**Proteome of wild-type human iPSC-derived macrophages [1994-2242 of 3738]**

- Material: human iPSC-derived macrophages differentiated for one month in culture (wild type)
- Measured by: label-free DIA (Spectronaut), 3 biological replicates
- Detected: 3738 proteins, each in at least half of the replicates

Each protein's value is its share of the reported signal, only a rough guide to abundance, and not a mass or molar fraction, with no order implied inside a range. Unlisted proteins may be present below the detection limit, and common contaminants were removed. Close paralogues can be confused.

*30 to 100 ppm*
AAK1 (AP2-associated protein kinase 1); AARS2 (Alanine--tRNA ligase, mitochondrial); AASDHPPT (L-aminoadipate-semialdehyde dehydrogenase-phosphopantetheinyl transferase); ABCB7 (Iron-sulfur clusters transporter ABCB7, mitochondrial); ABCF3 (ATP-binding cassette sub-family F member 3); ABI3 (ABI gene family member 3); ABRAXAS2 (BRISC complex subunit Abraxas 2); ACADS (Short-chain specific acyl-CoA dehydrogenase, mitochondrial); ACADSB (Short/branched chain specific acyl-CoA dehydrogenase, mitochondrial); ACBD5 (Acyl-CoA-binding domain-containing protein 5); ACIN1 (Apoptotic chromatin condensation inducer in the nucleus); ACOT11 (Acyl-coenzyme A thioesterase 11); ADO (2-aminoethanethiol dioxygenase); AGL (Glycogen debranching enzyme); AGPAT5 (1-acyl-sn-glycerol-3-phosphate acyltransferase epsilon); AIFM2 (Ferroptosis suppressor protein 1); AK1 (Adenylate kinase isoenzyme 1); ALDH18A1 (Delta-1-pyrroline-5-carboxylate synthase); ALYREF (THO complex subunit 4); APH1A (Gamma-secretase subunit APH-1A); ARHGEF6 (Rho guanine nucleotide exchange factor 6); ARL3 (ADP-ribosylation factor-like protein 3); ARMT1 (Damage-control phosphatase ARMT1); ATG3 (Ubiquitin-like-conjugating enzyme ATG3); ATP6AP2 (Renin receptor); BCCIP (BRCA2 and CDKN1A-interacting protein); BCLAF1 (Bcl-2-associated transcription factor 1); BRCC3 (Lys-63-specific deubiquitinase BRCC36); BZW2 (eIF5-mimic protein 1).
CARM1 (Histone-arginine methyltransferase CARM1); CASP6 (Caspase-6); CCAR2 (Cell cycle and apoptosis regulator protein 2); CCDC124 (Coiled-coil domain-containing protein 124); CCDC43 (Coiled-coil domain-containing protein 43); CCDC47 (PAT complex subunit CCDC47); CERS2 (Ceramide synthase 2); CHMP2A (Charged multivesicular body protein 2a); CHMP2B (Charged multivesicular body protein 2b); CHMP3 (Charged multivesicular body protein 3); CHMP4A (Charged multivesicular body protein 4a); CHORDC1 (Cysteine and histidine-rich domain-containing protein 1); CISD1 (CDGSH iron-sulfur domain-containing protein 1); CLN6 (Ceroid-lipofuscinosis neuronal protein 6); CLNS1A (Methylosome subunit pICln); CLPX (ATP-dependent clpX-like chaperone, mitochondrial); COA3 (Cytochrome c oxidase assembly factor 3 homolog, mitochondrial); COMMD4 (COMM domain-containing protein 4); COPS3 (COP9 signalosome complex subunit 3); COQ9 (Ubiquinone biosynthesis protein COQ9, mitochondrial); CPQ (Carboxypeptidase Q); CRKL (Crk-like protein); CRYZ (Quinone oxidoreductase); CSTF2 (Cleavage stimulation factor subunit 2); CTNNBL1 (Beta-catenin-like protein 1); CYGB (Cytoglobin); DCTN6 (Dynactin subunit 6); DDI1 (Protein DDI1 homolog 1); DEK (Protein DEK).
DENND10P1/DENND10 (Putative DENN domain-containing protein 10 B); DENND4C (DENN domain-containing protein 4C); DIP2B (Disco-interacting protein 2 homolog B); DKC1 (H/ACA ribonucleoprotein complex subunit DKC1); DNAJC11 (DnaJ homolog subfamily C member 11); DNAJC5 (DnaJ homolog subfamily C member 5); DOCK8 (Dedicator of cytokinesis protein 8); DOK3 (Docking protein 3); DYNC1I2 (Cytoplasmic dynein 1 intermediate chain 2); DYNC1LI1 (Cytoplasmic dynein 1 light intermediate chain 1); DYNLT3 (Dynein light chain Tctex-type 3); EIF1AX (Eukaryotic translation initiation factor 1A, X-chromosomal); EIF2B1 (Translation initiation factor eIF2B subunit alpha); EIF2B3 (Translation initiation factor eIF2B subunit gamma); EMC8 (ER membrane protein complex subunit 8); EPB41L3 (Band 4.1-like protein 3); F8A1 (40-kDa huntingtin-associated protein); FAM120A (Constitutive coactivator of PPAR-gamma-like protein 1); FDPS (Farnesyl pyrophosphate synthase); FEN1 (Flap endonuclease 1); FHOD1 (FH1/FH2 domain-containing protein 1); GAK (Cyclin-G-associated kinase); GALNT7 (N-acetylgalactosaminyltransferase 7); GCDH (Glutaryl-CoA dehydrogenase, mitochondrial); GLUL (Glutamine synthetase); GOLPH3 (Golgi phosphoprotein 3); GRK2 (Beta-adrenergic receptor kinase 1); GRSF1 (G-rich sequence factor 1); GSTZ1 (Maleylacetoacetate isomerase).
GUSB (Beta-glucuronidase); H1-0 (Histone H1.0); HAAO (3-hydroxyanthranilate 3,4-dioxygenase); HARS2 (Histidine--tRNA ligase, mitochondrial); HDHD3 (Haloacid dehalogenase-like hydrolase domain-containing protein 3); HEBP2 (Heme-binding protein 2); HMGA2 (High mobility group protein HMGI-C); HSP90AB4P (Putative heat shock protein HSP 90-beta 4); HUWE1 (E3 ubiquitin-protein ligase HUWE1); IPO5 (Importin-5); IRGQ (Immunity-related GTPase family Q protein); ITGA6 (Integrin alpha-6); ITPK1 (Inositol-tetrakisphosphate 1-kinase); KPNA3 (Importin subunit alpha-4); LANCL1 (Glutathione S-transferase LANCL1); LMAN2L (VIP36-like protein); LMF2 (Lipase maturation factor 2); LNPEP (Leucyl-cystinyl aminopeptidase); LSM12 (Protein LSM12); LUC7L2 (Putative RNA-binding protein Luc7-like 2); LYN (Tyrosine-protein kinase Lyn); LYRM7 (Complex III assembly factor LYRM7); MACF1 (Microtubule-actin cross-linking factor 1, isoforms 1/2/3/4/5); MAGOH/MAGOHB (Protein mago nashi homolog); MAP2K3 (Dual specificity mitogen-activated protein kinase kinase 3); MFN2 (Mitofusin-2); MIPEP (Mitochondrial intermediate peptidase); MRPL37 (Large ribosomal subunit protein mL37); MRPL41 (Large ribosomal subunit protein mL41).
MRPS14 (Small ribosomal subunit protein uS14m); MRPS18B (Small ribosomal subunit protein mS40); MRPS34 (Small ribosomal subunit protein mS34); MRPS7 (Small ribosomal subunit protein uS7m); MT-ND5 (NADH-ubiquinone oxidoreductase chain 5); MTHFD1L (Monofunctional C1-tetrahydrofolate synthase, mitochondrial); MYO18A (Unconventional myosin-XVIIIa); MYO6 (Unconventional myosin-VI); NDRG3 (Protein NDRG3); NDUFA11 (NADH dehydrogenase [ubiquinone] 1 alpha subcomplex subunit 11); NDUFS4 (NADH dehydrogenase [ubiquinone] iron-sulfur protein 4, mitochondrial); NDUFS8 (NADH dehydrogenase [ubiquinone] iron-sulfur protein 8, mitochondrial); NDUFV2 (NADH dehydrogenase [ubiquinone] flavoprotein 2, mitochondrial); NENF (Neudesin); NES (Nestin); NIPSNAP1 (Protein NipSnap homolog 1); NOP56 (Nucleolar protein 56); NRDC (Nardilysin); NT5C2 (Cytosolic purine 5'-nucleotidase); NUDC (Nuclear migration protein nudC); NUDCD2 (NudC domain-containing protein 2); NUDT19 (Acyl-coenzyme A diphosphatase NUDT19); NUDT3 (Diphosphoinositol polyphosphate phosphohydrolase 1); NUP160 (Nuclear pore complex protein Nup160); NUP43 (Nucleoporin Nup43); OSBP (Oxysterol-binding protein 1); OSBPL11 (Oxysterol-binding protein-related protein 11); P4HA1 (Prolyl 4-hydroxylase subunit alpha-1); PADI2 (Protein-arginine deiminase type-2).
PAFAH1B3 (Platelet-activating factor acetylhydrolase IB subunit alpha1); PAK1 (Serine/threonine-protein kinase PAK 1); PAPSS2 (Bifunctional 3'-phosphoadenosine 5'-phosphosulfate synthase 2); PARP1 (Poly [ADP-ribose] polymerase 1); PCM1 (Pericentriolar material 1 protein); PDLIM7 (PDZ and LIM domain protein 7); PEX11B (Peroxisomal membrane protein 11B); PFDN1 (Prefoldin subunit 1); PFDN4 (Prefoldin subunit 4); PFDN6 (Prefoldin subunit 6); PIK3AP1 (Phosphoinositide 3-kinase adapter protein 1); PIR (Pirin); PITPNA (Phosphatidylinositol transfer protein alpha isoform); PKN1 (Serine/threonine-protein kinase N1); PLAUR (Urokinase plasminogen activator surface receptor); PLBD1 (Phospholipase B-like 1); PLS3 (Plastin-3); PNPT1 (Polyribonucleotide nucleotidyltransferase 1, mitochondrial); POLDIP2 (Polymerase delta-interacting protein 2); PPIP5K2 (Inositol hexakisphosphate and diphosphoinositol-pentakisphosphate kinase 2); PPME1 (Protein phosphatase methylesterase 1); PPP1R12A (Protein phosphatase 1 regulatory subunit 12A); PPP2CB (Serine/threonine-protein phosphatase 2A catalytic subunit beta isoform); PPP6C (Serine/threonine-protein phosphatase 6 catalytic subunit); PRKAA1 (5'-AMP-activated protein kinase catalytic subunit alpha-1); PRKAG1 (5'-AMP-activated protein kinase subunit gamma-1); PSMB3 (Proteasome subunit beta type-3); PTPN23 (Tyrosine-protein phosphatase non-receptor type 23); PTPN9 (Tyrosine-protein phosphatase non-receptor type 9).
PURA (Transcriptional activator protein Pur-alpha); QKI (KH domain-containing RNA-binding protein QKI); QNG1 (Queuosine 5'-phosphate N-glycosylase/hydrolase); RABEP1 (Rab GTPase-binding effector protein 1); RANBP2 (E3 SUMO-protein ligase RanBP2); RCC2 (Protein RCC2); RCSD1 (CapZ-interacting protein); RELA (Transcription factor p65); RFTN1 (Raftlin); RGS10 (Regulator of G-protein signaling 10); RHOT1 (Mitochondrial Rho GTPase 1); RIPK3 (Receptor-interacting serine/threonine-protein kinase 3); SAFB (Scaffold attachment factor B1); SAP18 (Histone deacetylase complex subunit SAP18); SBDS (Ribosome maturation protein SBDS); SDF2L1 (Stromal cell-derived factor 2-like protein 1); SDS (L-serine dehydratase/L-threonine deaminase); SEC23B (Protein transport protein Sec23B); SERBP1 (SERPINE1 mRNA-binding protein 1); SF3B4 (Splicing factor 3B subunit 4); SF3B5 (Splicing factor 3B subunit 5); SGTA (Small glutamine-rich tetratricopeptide repeat-containing protein alpha); SGTB (Small glutamine-rich tetratricopeptide repeat-containing protein beta); SIL1 (Nucleotide exchange factor SIL1); SLC27A4 (Long-chain fatty acid transport protein 4); SLC30A9 (Proton-coupled zinc antiporter SLC30A9, mitochondrial); SLC37A4 (Glucose-6-phosphate exchanger SLC37A4); SLC4A1AP (Kanadaptin); SMAP1 (Stromal membrane-associated protein 1).
SNRPB2 (U2 small nuclear ribonucleoprotein B''); SNX4 (Sorting nexin-4); SPG21 (Maspardin); SRPRA (Signal recognition particle receptor subunit alpha); SRRM2 (Serine/arginine repetitive matrix protein 2); SRRT (Serrate RNA effector molecule homolog); STK24 (Serine/threonine-protein kinase 24); TACO1 (Translational activator of cytochrome c oxidase 1); TAOK1 (Serine/threonine-protein kinase TAO1); TBC1D15 (TBC1 domain family member 15); TBC1D17 (TBC1 domain family member 17); TBC1D2 (TBC1 domain family member 2A); TBC1D9B (TBC1 domain family member 9B); TCERG1 (Transcription elongation regulator 1); TEP1 (Telomerase protein component 1); THOC2 (THO complex subunit 2); THOP1 (Thimet oligopeptidase); THRAP3 (Thyroid hormone receptor-associated protein 3); TIPRL (TIP41-like protein); TMED4 (Transmembrane emp24 domain-containing protein 4); TMEM70 (Transmembrane protein 70, mitochondrial); TMX2 (Thioredoxin-related transmembrane protein 2); TOP1 (DNA topoisomerase 1); TOR1AIP2 (Torsin-1A-interacting protein 2); TRA2A (Transformer-2 protein homolog alpha); TRAPPC5 (Trafficking protein particle complex subunit 5); TRMT10C (tRNA methyltransferase 10 homolog C); TSPAN15 (Tetraspanin-15); TSPAN3 (Tetraspanin-3).
TTYH3 (Protein tweety homolog 3); UBE2G2 (Ubiquitin-conjugating enzyme E2 G2); UCHL5 (Ubiquitin carboxyl-terminal hydrolase isozyme L5); UFSP2 (Ufm1-specific protease 2); UGDH (UDP-glucose 6-dehydrogenase); UNC45A (Protein unc-45 homolog A); UQCC1 (Ubiquinol-cytochrome c reductase complex assembly factor 1); USP15 (Ubiquitin carboxyl-terminal hydrolase 15); VPS26C (Vacuolar protein sorting-associated protein 26C); WASH3P/WASH2P (Putative WAS protein family homolog 3); WASHC2A (WASH complex subunit 2A); WDR77 (Methylosome protein WDR77); WDR81 (WD repeat-containing protein 81); YIF1B (Protein YIF1B); YIPF4 (Protein YIPF4); YTHDF3 (YTH domain-containing family protein 3); ZNF207 (BUB3-interacting and GLEBS motif-containing protein ZNF207).